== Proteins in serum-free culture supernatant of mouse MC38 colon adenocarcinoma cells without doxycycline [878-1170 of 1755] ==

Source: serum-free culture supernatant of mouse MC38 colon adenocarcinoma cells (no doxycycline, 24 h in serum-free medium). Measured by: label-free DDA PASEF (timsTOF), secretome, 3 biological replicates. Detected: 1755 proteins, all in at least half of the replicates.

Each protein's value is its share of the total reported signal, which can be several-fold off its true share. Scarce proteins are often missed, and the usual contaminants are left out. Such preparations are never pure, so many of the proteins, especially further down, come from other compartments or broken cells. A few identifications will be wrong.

gene	protein	share (ppm)	found in	usual location
Twf1	Twinfilin-1	190	3/3	cytoplasm and cytoskeleton
Cars1	Cysteine--tRNA ligase, cytoplasmic	190	3/3	cytoplasm
Casc3	Protein CASC3	190	3/3	cytoplasm and perinuclear region
Gnai2	Guanine nucleotide-binding protein G(i) subunit alpha-2	190	3/3	cytoplasm and cytoskeleton
Prpf3	U4/U6 small nuclear ribonucleoprotein Prp3	190	3/3	nucleus
Uba2	SUMO-activating enzyme subunit 2	190	3/3	cytoplasm and nucleus
Gdi1	Rab GDP dissociation inhibitor alpha	190	3/3	cytoplasm and Golgi
Pafah1b3	Platelet-activating factor acetylhydrolase IB subunit alpha1	190	3/3	cytoplasm
Polr2j	DNA-directed RNA polymerase II subunit RPB11	190	3/3	nucleus
Fosl1	Fos-related antigen 1	190	3/3	nucleus
Ube2z	Ubiquitin-conjugating enzyme E2 Z	190	3/3	cytoplasm and nucleus
Srm	Spermidine synthase	190	3/3	
Mcm6	DNA replication licensing factor MCM6	190	3/3	nucleus and chromosome
Lta4h	Leukotriene A-4 hydrolase	190	3/3	cytoplasm
P4ha1	Prolyl 4-hydroxylase subunit alpha-1	190	3/3	endoplasmic reticulum
Ggh	Gamma-glutamyl hydrolase	190	3/3	secreted and extracellular space
Csnk2a1	Casein kinase II subunit alpha	190	3/3	nucleus
Trmt61a	tRNA (adenine(58)-N(1))-methyltransferase catalytic subunit TRMT61A	190	3/3	nucleus
Pus7	Pseudouridylate synthase 7 homolog	190	3/3	nucleus
Dnaja1	DnaJ homolog subfamily A member 1	190	3/3	membrane and cytoplasm
Sqstm1	Sequestosome-1	190	3/3	cytoplasmic vesicle and autophagosome
Ralb	Ras-related protein Ral-B	190	3/3	cell membrane and midbody
Cope	Coatomer subunit epsilon	190	3/3	cytoplasm and Golgi
Pfas	Phosphoribosylformylglycinamidine synthase	190	3/3	cytoplasm
Xpo4	Exportin-4	180	3/3	cytoplasm and nucleus
Hspg2	Basement membrane-specific heparan sulfate proteoglycan core protein	180	3/3	secreted and extracellular space
Sh3gl1	Endophilin-A2	180	3/3	cytoplasm and early endosome membrane
Tubb6	Tubulin beta-6 chain	180	3/3	cytoplasm and cytoskeleton
Rap1gds1	Rap1 GTPase-GDP dissociation stimulator 1	180	3/3	cytoplasm and cytosol
Psmd13	26S proteasome non-ATPase regulatory subunit 13	180	3/3	
Ccl7	C-C motif chemokine 7	180	3/3	secreted
Rpl3	Large ribosomal subunit protein uL3	180	3/3	nucleus and nucleolus
Cfdp1	Craniofacial development protein 1	180	3/3	chromosome and centromere
Ptk7	Inactive tyrosine-protein kinase 7	180	3/3	membrane and cell junction
Sfr1	Swi5-dependent recombination DNA repair protein 1 homolog	180	3/3	nucleus
Ubqln4	Ubiquilin-4	180	3/3	nucleus and cytoplasm
Ampd2	AMP deaminase 2	180	3/3	
Gns	N-acetylglucosamine-6-sulfatase	180	3/3	lysosome
Cntn1	Contactin-1	180	3/3	cell membrane
Ncam1	Neural cell adhesion molecule 1	180	3/3	cell membrane
Wdr77	Methylosome protein WDR77	180	3/3	nucleus and cytoplasm
Bclaf1	Bcl-2-associated transcription factor 1	180	3/3	cytoplasm and nucleus
Rpl38	Large ribosomal subunit protein eL38	180	3/3	cytoplasm
Nudcd1	NudC domain-containing protein 1	180	3/3	cytoplasm and nucleus
Rps9	Small ribosomal subunit protein uS4	180	3/3	cytoplasm and nucleus
Ppme1	Protein phosphatase methylesterase 1	170	3/3	
Rpap3	RNA polymerase II-associated protein 3	170	3/3	
Snx2	Sorting nexin-2	170	3/3	early endosome membrane and cell projection
Mgat2	Alpha-1,6-mannosyl-glycoprotein 2-beta-N-acetylglucosaminyltransferase	170	3/3	Golgi
Nradd	Death domain-containing membrane protein NRADD	170	3/3	cell membrane and nucleus
Prpf40a	Pre-mRNA-processing factor 40 homolog A	170	3/3	nucleus
Cntn3	Contactin-3	170	3/3	cell membrane
Nop58	Nucleolar protein 58	170	3/3	nucleus and nucleolus
Prkaca	cAMP-dependent protein kinase catalytic subunit alpha	170	3/3	cytoplasm and cell membrane
Pla2g15	Lysosomal phospholipase A and acyltransferase	170	3/3	secreted and lysosome
Atp6v1a	V-type proton ATPase catalytic subunit A	170	3/3	cytoplasm and cytosol
Trim47	E3 ubiquitin-protein ligase TRIM47	170	3/3	cytoplasm and nucleus
Sema4c	Semaphorin-4C	170	3/3	postsynaptic density membrane and cytoplasmic vesicle
Mars1	Methionine--tRNA ligase, cytoplasmic	170	3/3	cytoplasm and cytosol
Snrnp70	U1 small nuclear ribonucleoprotein 70 kDa	170	3/3	nucleus and nucleoplasm
Anxa5	Annexin A5	170	3/3	
Itch	E3 ubiquitin-protein ligase Itchy	170	2/3	cell membrane and cytoplasm
Tpr	Nucleoprotein TPR	170	3/3	nucleus and nuclear pore complex
Ldhb	L-lactate dehydrogenase B chain	170	3/3	cytoplasm and mitochondrion
Arhgef1	Rho guanine nucleotide exchange factor 1	170	3/3	cytoplasm and membrane
Adi1	Acireductone dioxygenase	170	3/3	cytoplasm and nucleus
Asl	Argininosuccinate lyase	170	3/3	
B4gat1	Beta-1,4-glucuronyltransferase 1	170	3/3	Golgi
Lum	Lumican	170	3/3	secreted and extracellular space
Hdhd2	Haloacid dehalogenase-like hydrolase domain-containing protein 2	170	3/3	
Calu	Calumenin	170	3/3	endoplasmic reticulum and Golgi
Dynll2	Dynein light chain 2, cytoplasmic	170	3/3	cytoplasm and cytoskeleton
Nudt9	ADP-ribose pyrophosphatase, mitochondrial	170	3/3	mitochondrion
Capns1	Calpain small subunit 1	170	3/3	cytoplasm and cell membrane
Iars1	Isoleucine--tRNA ligase, cytoplasmic	170	3/3	cytoplasm and cytosol
Septin9	Septin-9	170	3/3	cytoplasm and cytoskeleton
Abitram	Protein Abitram	160	3/3	nucleus and cell projection
Ap1m1	AP-1 complex subunit mu-1	160	3/3	Golgi and cytoplasmic vesicle
Srsf2	Serine/arginine-rich splicing factor 2	160	3/3	nucleus and nucleoplasm
Psmd3	26S proteasome non-ATPase regulatory subunit 3	160	3/3	
Pdlim5	PDZ and LIM domain protein 5	160	3/3	postsynaptic density and presynapse
Pgls	6-phosphogluconolactonase	160	3/3	cytoplasm
Cops3	COP9 signalosome complex subunit 3	160	3/3	cytoplasm and nucleus
Dnajb11	DnaJ homolog subfamily B member 11	160	3/3	endoplasmic reticulum
Mri1	Methylthioribose-1-phosphate isomerase	160	3/3	cytoplasm and nucleus
Nrp2	Neuropilin-2	160	3/3	membrane
Tmsb4x	Thymosin beta-4	160	3/3	cytoplasm and cytoskeleton
Tgfb1	Transforming growth factor beta-1 proprotein	160	3/3	secreted and extracellular space
Snrpa1	U2 small nuclear ribonucleoprotein A'	160	2/3	nucleus
Dek	Protein DEK	160	3/3	nucleus
Fam114a2	Protein FAM114A2	160	3/3	
Matr3	Matrin-3	160	3/3	nucleus
Slc6a6	Sodium- and chloride-dependent taurine transporter	160	3/3	cell membrane
Eif4g2	Eukaryotic translation initiation factor 4 gamma 2	160	3/3	
Slk	STE20-like serine/threonine-protein kinase	160	3/3	cytoplasm
Axl	Tyrosine-protein kinase receptor UFO	160	3/3	cell membrane
Ccdc43	Coiled-coil domain-containing protein 43	160	3/3	
Clip1	CAP-Gly domain-containing linker protein 1	160	3/3	cytoplasm and cytoskeleton
Trmt6	tRNA (adenine(58)-N(1))-methyltransferase non-catalytic subunit TRM6	160	3/3	nucleus
Dis3	Exosome complex exonuclease RRP44	160	3/3	cytoplasm and nucleus
Ddx3x	ATP-dependent RNA helicase DDX3X	160	3/3	cell membrane and nucleus
Copb2	Coatomer subunit beta'	160	3/3	cytoplasm and cytosol
Atp6v1b2	V-type proton ATPase subunit B, brain isoform	160	3/3	apical cell membrane and melanosome
Myo10	Unconventional myosin-X	160	3/3	cytoplasm and cytosol
Parp1	Poly [ADP-ribose] polymerase 1	160	3/3	chromosome and nucleus
Eps15	Epidermal growth factor receptor substrate 15	160	3/3	cytoplasm and cell membrane
Txlna	Alpha-taxilin	160	3/3	
Cnot10	CCR4-NOT transcription complex subunit 10	160	3/3	cytoplasm and nucleus
Slc39a10	Zinc transporter ZIP10	160	3/3	cell membrane and apical cell membrane
Aco2	Aconitate hydratase, mitochondrial	160	3/3	mitochondrion
Lman1	Protein ERGIC-53	160	3/3	endoplasmic reticulum and Golgi
Smndc1	Survival of motor neuron-related-splicing factor 30	160	3/3	nucleus and cajal body
Samhd1	Deoxynucleoside triphosphate triphosphohydrolase SAMHD1	160	3/3	nucleus and chromosome
Ctps1	CTP synthase 1	160	3/3	cytoplasm and cytosol
Snx1	Sorting nexin-1	160	3/3	endosome membrane and Golgi
Diaph1	Protein diaphanous homolog 1	160	3/3	cell membrane and cell projection
Kdm1a	Lysine-specific histone demethylase 1A	160	3/3	nucleus and chromosome
Tpd52l2	Tumor protein D54	160	3/3	
Plxnb2	Plexin-B2	160	3/3	cell membrane
Skp1	S-phase kinase-associated protein 1	160	3/3	
Mtdh	Protein LYRIC	160	3/3	endoplasmic reticulum and nucleus
Elavl1	ELAV-like protein 1	150	3/3	cytoplasm and nucleus
Entpd6	Ectonucleoside triphosphate diphosphohydrolase 6	150	3/3	Golgi and secreted
Aifm1	Apoptosis-inducing factor 1, mitochondrial	150	3/3	mitochondrion and cytoplasm
Ap3d1	AP-3 complex subunit delta-1	150	2/3	cytoplasm and Golgi
Ap1b1	AP-1 complex subunit beta-1	150	3/3	cytoplasmic vesicle and clathrin-coated vesicle membrane
Xpnpep1	Xaa-Pro aminopeptidase 1	150	3/3	cytoplasm and cytosol
Gnas	Guanine nucleotide-binding protein G(s) subunit alpha isoforms short	150	3/3	cell membrane
Srrm1	Serine/arginine repetitive matrix protein 1	150	3/3	nucleus
Rpl30	Large ribosomal subunit protein eL30	150	3/3	cytoplasm
Ly75	Lymphocyte antigen 75	150	3/3	membrane
Cmpk1	UMP-CMP kinase	150	3/3	nucleus and cytoplasm
Wdhd1	WD repeat and HMG-box DNA-binding protein 1	150	3/3	nucleus and nucleoplasm
Dnajc9	DnaJ homolog subfamily C member 9	150	3/3	nucleus and cytoplasm
Eif4e	Eukaryotic translation initiation factor 4E	150	3/3	cytoplasm and p-body
Naga	Alpha-N-acetylgalactosaminidase	150	3/3	lysosome
Klhdc4	Kelch domain-containing protein 4	150	3/3	
Vapb	Vesicle-associated membrane protein-associated protein B	150	3/3	endoplasmic reticulum
Rela	Transcription factor p65	150	3/3	nucleus and cytoplasm
Galk1	Galactokinase	150	2/3	
Ruvbl2	RuvB-like 2	150	3/3	nucleus and nucleoplasm
Luc7l	Putative RNA-binding protein Luc7-like 1	150	3/3	
Aldh9a1	4-trimethylaminobutyraldehyde dehydrogenase	150	3/3	cytoplasm and cytosol
Stam	Signal transducing adapter molecule 1	150	3/3	cytoplasm and early endosome membrane
Rps15a	Small ribosomal subunit protein uS8	150	3/3	cytoplasm and nucleus
Tmpo	Lamina-associated polypeptide 2, isoforms alpha/zeta	150	3/3	nucleus and chromosome
Plrg1	Pleiotropic regulator 1	150	3/3	nucleus
Nln	Neurolysin, mitochondrial	150	3/3	mitochondrion and cytoplasm
Naaa	N-acylethanolamine-hydrolyzing acid amidase	150	3/3	lysosome and membrane
U2af1l4	Splicing factor U2AF 26 kDa subunit	150	3/3	nucleus and cytoplasm
Acy1	Aminoacylase-1	150	3/3	cytoplasm
Raly	RNA-binding protein Raly	150	3/3	nucleus
Rbbp7	Histone-binding protein RBBP7	150	3/3	nucleus
Maged1	Melanoma-associated antigen D1	150	3/3	nucleus and cytoplasm
Rab2a	Ras-related protein Rab-2A	150	3/3	endoplasmic reticulum and melanosome
Tgfbr3	Transforming growth factor beta receptor type 3	150	3/3	cell membrane and secreted
Rps29	Small ribosomal subunit protein uS14	150	3/3	cytoplasm and cytosol
Ubl4a	Ubiquitin-like protein 4A	150	3/3	cytoplasm and cytosol
Serpina10	Protein Z-dependent protease inhibitor	150	3/3	secreted
Rab7a	Ras-related protein Rab-7a	150	3/3	cytoplasmic vesicle and phagosome membrane
Mob1b	MOB kinase activator 1B	150	3/3	cytoplasm and nucleus
Grhpr	Glyoxylate reductase/hydroxypyruvate reductase	150	3/3	
Kpna4	Importin subunit alpha-3	140	3/3	cytoplasm and nucleus
Naa50	N-alpha-acetyltransferase 50	140	3/3	cytoplasm and nucleus
Dpp3	Dipeptidyl peptidase 3	140	3/3	cytoplasm and cytosol
Stau1	Double-stranded RNA-binding protein Staufen homolog 1	140	3/3	cytoplasm and rough endoplasmic reticulum
Lipg	Endothelial lipase	140	3/3	secreted
H1-2	Histone H1.2	140	3/3	nucleus and chromosome
Tp53bp1	TP53-binding protein 1	140	3/3	nucleus and chromosome
Ppp1r14b	Protein phosphatase 1 regulatory subunit 14B	140	3/3	cytoplasm
Lypla2	Acyl-protein thioesterase 2	140	3/3	cytoplasm
Extl2	Exostosin-like 2	140	3/3	endoplasmic reticulum
Srgap2	SLIT-ROBO Rho GTPase-activating protein 2	140	3/3	cell membrane and cell projection
Adam9	Disintegrin and metalloproteinase domain-containing protein 9	140	3/3	cell membrane
Pbdc1	Protein PBDC1	140	3/3	
Slc38a10	Solute carrier family 38 member 10	140	3/3	membrane
Emilin1	EMILIN-1	140	3/3	secreted and extracellular space
Clstn3	Calsyntenin-3	140	3/3	postsynaptic cell membrane and endoplasmic reticulum
Thumpd1	THUMP domain-containing protein 1	140	3/3	
Pnn	Pinin	140	3/3	nucleus and cell junction
Ube2o	(E3-independent) E2 ubiquitin-conjugating enzyme UBE2O	140	3/3	cytoplasm and nucleus
Snrpd2	Small nuclear ribonucleoprotein Sm D2	140	3/3	cytoplasm and cytosol
Glrx3	Glutaredoxin-3	140	3/3	cytoplasm and cytosol
Wbp11	WW domain-binding protein 11	140	3/3	nucleus and cytoplasm
Timm13	Mitochondrial import inner membrane translocase subunit Tim13	140	3/3	mitochondrion
Sec24a	Protein transport protein Sec24A	140	3/3	cytoplasmic vesicle and copii-coated vesicle membrane
Mcm4	DNA replication licensing factor MCM4	140	3/3	nucleus and chromosome
Pspc1	Paraspeckle component 1	140	3/3	nucleus and nucleolus
Ppp1r12a	Protein phosphatase 1 regulatory subunit 12A	140	3/3	cytoplasm and cytoskeleton
Ube3a	Ubiquitin-protein ligase E3A	140	2/3	cytoplasm and nucleus
Nisch	Nischarin	140	3/3	cell membrane and cytoplasm
Cdc42bpb	Serine/threonine-protein kinase MRCK beta	140	3/3	cytoplasm and cell membrane
Eif3j1	Eukaryotic translation initiation factor 3 subunit J-A	140	3/3	cytoplasm
Afdn	Afadin	140	3/3	cell junction and adherens junction
Ndst1	Bifunctional heparan sulfate N-deacetylase/N-sulfotransferase 1	140	3/3	Golgi
Psma4	Proteasome subunit alpha type-4	140	3/3	cytoplasm and nucleus
Zc3h15	Zinc finger CCCH domain-containing protein 15	140	3/3	cytoplasm and nucleus
Cdh2	Cadherin-2	140	3/3	cell membrane and sarcolemma
Eny2	Transcription and mRNA export factor ENY2	140	3/3	nucleus and nucleoplasm
Wdr82	WD repeat-containing protein 82	140	3/3	nucleus and chromosome
Txndc17	Thioredoxin domain-containing protein 17	140	3/3	cytoplasm
Adam17	Disintegrin and metalloproteinase domain-containing protein 17	140	3/3	cell membrane and secreted
Glg1	Golgi apparatus protein 1	140	3/3	cell membrane and Golgi
Rab14	Ras-related protein Rab-14	140	3/3	recycling endosome and early endosome membrane
Pacsin2	Protein kinase C and casein kinase substrate in neurons protein 2	140	3/3	cytoplasm and cytoskeleton
Shmt2	Serine hydroxymethyltransferase, mitochondrial	140	3/3	mitochondrion and cytoplasm
Rps2	Small ribosomal subunit protein uS5	140	3/3	cytoplasm and nucleus
Picalm	Phosphatidylinositol-binding clathrin assembly protein	140	3/3	cell membrane and membrane
Ppil1	Peptidyl-prolyl cis-trans isomerase-like 1	130	3/3	nucleus
Washc2	WASH complex subunit 2	130	3/3	early endosome membrane and cell membrane
Tbcb	Tubulin-folding cofactor B	130	3/3	cytoplasm and cytoskeleton
Pdia4	Protein disulfide-isomerase A4	130	3/3	endoplasmic reticulum and melanosome
Smc1a	Structural maintenance of chromosomes protein 1A	130	3/3	nucleus and chromosome
Dync1li1	Cytoplasmic dynein 1 light intermediate chain 1	130	3/3	cytoplasm and chromosome
Csde1	Cold shock domain-containing protein E1	130	3/3	cytoplasm and stress granule
Sarnp	SAP domain-containing ribonucleoprotein	130	3/3	nucleus
Usp9x	Ubiquitin carboxyl-terminal hydrolase 9X	130	3/3	cytoplasm and cytosol
Lamb2	Laminin subunit beta-2	130	3/3	secreted and extracellular space
Cul5	Cullin-5	130	3/3	nucleus
Cpn1	Carboxypeptidase N catalytic chain	130	3/3	secreted and extracellular space
Lzic	Protein LZIC	130	3/3	
Aldh16a1	Aldehyde dehydrogenase family 16 member A1	130	3/3	
Gapvd1	GTPase-activating protein and VPS9 domain-containing protein 1	130	3/3	membrane and endosome
Ubr2	E3 ubiquitin-protein ligase UBR2	130	3/3	nucleus and chromosome
Cndp2	Cytosolic non-specific dipeptidase	130	3/3	cytoplasm
Csrp1	Cysteine and glycine-rich protein 1	130	3/3	nucleus
Psme3ip1	PSME3-interacting protein	130	3/3	nucleus
Postn	Periostin	130	3/3	Golgi and secreted
Thada	tRNA (32-2'-O)-methyltransferase regulator THADA	130	3/3	
Q91V76	Ester hydrolase C11orf54 homolog	130	3/3	nucleus and cytoplasm
Memo1	Protein MEMO1	130	3/3	
Rnpep	Aminopeptidase B	130	3/3	secreted
Efl1	Elongation factor-like GTPase 1	130	3/3	
Nop14	Nucleolar protein 14	130	3/3	nucleus and nucleolus
Jmjd6	Bifunctional arginine demethylase and lysyl-hydroxylase JMJD6	130	3/3	nucleus and nucleoplasm
Gng12	Guanine nucleotide-binding protein G(I)/G(S)/G(O) subunit gamma-12	130	3/3	cell membrane
U2surp	U2 snRNP-associated SURP motif-containing protein	130	3/3	nucleus
Pds5a	Sister chromatid cohesion protein PDS5 homolog A	130	3/3	nucleus
H2az1	Histone H2A.Z	130	3/3	nucleus and chromosome
Rpl10	Large ribosomal subunit protein uL16	130	3/3	cytoplasm
Mvb12a	Multivesicular body subunit 12A	130	3/3	cytoplasm and cytoskeleton
Mbnl1	Muscleblind-like protein 1	130	3/3	nucleus and cytoplasm
Isoc1	Isochorismatase domain-containing protein 1	130	3/3	
Rpl29	Large ribosomal subunit protein eL29	130	3/3	cytoplasm
Got2	Aspartate aminotransferase, mitochondrial	130	3/3	mitochondrion and cell membrane
Snx6	Sorting nexin-6	130	3/3	early endosome membrane and cytoplasmic vesicle
Mcm7	DNA replication licensing factor MCM7	120	3/3	nucleus and chromosome
Sema6b	Semaphorin-6B	120	3/3	cell membrane
Dhfr	Dihydrofolate reductase	120	3/3	mitochondrion and cytoplasm
Sf3a3	Splicing factor 3A subunit 3	120	3/3	nucleus
Farp1	FERM, ARHGEF and pleckstrin domain-containing protein 1	120	3/3	cell membrane and synapse
Fhl3	Four and a half LIM domains protein 3	120	3/3	nucleus and cytoplasm
Hdac2	Histone deacetylase 2	120	3/3	nucleus and cytoplasm
Dnm1l	Dynamin-1-like protein	120	3/3	cytoplasm and cytosol
Cspg4	Chondroitin sulfate proteoglycan 4	120	3/3	cell membrane and apical cell membrane
Htra1	Serine protease HTRA1	120	3/3	cell membrane and secreted
Ca13	Carbonic anhydrase 13	120	3/3	
Fbln5	Fibulin-5	120	3/3	secreted and extracellular space
Prmt3	Protein arginine N-methyltransferase 3	120	3/3	cytoplasm and cytosol
Ifi35	Interferon-induced 35 kDa protein homolog	120	3/3	cytoplasm and nucleus
Lrp8	Low-density lipoprotein receptor-related protein 8	120	3/3	cell membrane and secreted
Dnajc7	DnaJ homolog subfamily C member 7	120	3/3	cytoplasm and nucleus
Grwd1	Glutamate-rich WD repeat-containing protein 1	120	2/3	nucleus and nucleolus
Gss	Glutathione synthetase	120	3/3	
Tiprl	TIP41-like protein	120	3/3	cytoplasm
Atxn10	Ataxin-10	120	3/3	cytoplasm and perinuclear region
Ppp1cc	Serine/threonine-protein phosphatase PP1-gamma catalytic subunit	120	3/3	cytoplasm and nucleus
Ddx20	Probable ATP-dependent RNA helicase DDX20	120	3/3	cytoplasm and nucleus
Gba1	Lysosomal acid glucosylceramidase	120	3/3	lysosome
Emilin2	EMILIN-2	120	3/3	secreted and extracellular space
Cstf2	Cleavage stimulation factor subunit 2	120	2/3	nucleus
Cetn2	Centrin-2	120	3/3	cytoplasm and cytoskeleton
Gfra1	GDNF family receptor alpha-1	120	3/3	cell membrane and Golgi
Heatr3	HEAT repeat-containing protein 3	120	3/3	
Tsc22d1	TSC22 domain family protein 1	120	3/3	cytoplasm and nucleus
Rpl26	Large ribosomal subunit protein uL24	120	3/3	cytoplasm
Stk10	Serine/threonine-protein kinase 10	120	3/3	cell membrane
Exosc4	Exosome complex component RRP41	120	3/3	cytoplasm and nucleus
Septin8	Septin-8	120	3/3	cytoplasm and cytoskeleton
Lig1	DNA ligase 1	120	3/3	nucleus
Hddc2	5'-deoxynucleotidase HDDC2	120	3/3	
Rock2	Rho-associated protein kinase 2	120	3/3	cytoplasm and cell membrane
Mlkl	Mixed lineage kinase domain-like protein	120	2/3	cytoplasm and cell membrane
Qtrt2	Queuine tRNA-ribosyltransferase accessory subunit 2	120	3/3	cytoplasm and mitochondrion
Capn2	Calpain-2 catalytic subunit	120	3/3	cytoplasm and cell membrane
Rpa3	Replication protein A 14 kDa subunit	120	3/3	nucleus
Ccn1	CCN family member 1	120	3/3	secreted
Snrpc	U1 small nuclear ribonucleoprotein C	120	3/3	nucleus
C1s1	Complement C1s-1 subcomponent	120	3/3	secreted and cell surface
Bax	Apoptosis regulator BAX	120	3/3	mitochondrion and cytoplasm
Mfge8	Lactadherin	120	3/3	membrane and secreted
Rpl9	Large ribosomal subunit protein uL6	120	3/3	cytoplasm
Rab1b	Ras-related protein Rab-1B	120	3/3	cytoplasm and membrane